== CNAG_00779 Large subunit ribosomal protein L27e, Cryptococcus neoformans ==

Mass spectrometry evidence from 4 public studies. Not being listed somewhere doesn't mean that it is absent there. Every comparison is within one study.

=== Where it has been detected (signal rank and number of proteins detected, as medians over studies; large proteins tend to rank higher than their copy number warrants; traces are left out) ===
* cultured cells | no. 160 of 2700 (3 studies, 59 to 290)

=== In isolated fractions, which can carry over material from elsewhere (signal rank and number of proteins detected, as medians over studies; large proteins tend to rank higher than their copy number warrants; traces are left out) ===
* cultured cells, cytoplasm | no. 160 of 820 (1 study)

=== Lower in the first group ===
* DMEM at 37°C and 5% CO2 vs YPD at 30°C, wild type, in Cryptococcus neoformans KN99 cells: 2.8x (n=4)